## Proteins co-purifying with a 70 bp repeat-binding TALE in bloodstream-form Trypanosoma brucei

A synthetic TALE DNA-binding protein was designed to recognise the 70 bp repeats in Trypanosoma brucei. These repeats sit upstream of variant surface glycoprotein (VSG) genes in the telomeric expression sites and are implicated in VSG gene switching. The TALE carried a YFP tag and a nuclear localisation signal and was expressed in bloodstream-form Lister 427 cells. It was pulled down with anti-GFP beads from lightly sonicated soluble lysates and compared with identical pull-downs from cells expressing no YFP-tagged protein.

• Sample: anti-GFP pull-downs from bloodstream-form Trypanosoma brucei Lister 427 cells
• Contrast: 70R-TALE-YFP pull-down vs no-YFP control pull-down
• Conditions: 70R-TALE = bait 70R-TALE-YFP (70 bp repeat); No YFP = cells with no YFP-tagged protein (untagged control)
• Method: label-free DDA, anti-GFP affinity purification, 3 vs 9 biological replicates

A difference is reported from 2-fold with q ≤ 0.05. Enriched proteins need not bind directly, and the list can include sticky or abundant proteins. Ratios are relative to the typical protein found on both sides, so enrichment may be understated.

Of 421 proteins compared, 2 were enriched.

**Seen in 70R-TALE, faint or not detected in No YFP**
gene name,accession,description,replicates detected
Tb11.02.4660,Q384Y7,DUF2779 domain-containing protein,3/3
Tb11.02.0270,Q386P3,Nucleoporin,3/3

Two proteins passed as bait-specific: a DUF2779-domain protein and a nucleoporin. Because the control cells carry no TALE at all, proteins that any chromatin-bound TALE would pull down are not excluded.